## Felis catus DPEP1 – Dipeptidase [A0ABI7VQ74]

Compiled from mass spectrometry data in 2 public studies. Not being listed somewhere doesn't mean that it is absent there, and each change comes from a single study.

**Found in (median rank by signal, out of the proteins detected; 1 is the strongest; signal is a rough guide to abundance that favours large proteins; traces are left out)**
  renal medulla — no. 420 of 2400 (1 study)
  renal cortex — no. 540 of 2600 (1 study)
  oocytes — no. 830 of 3200 (1 study)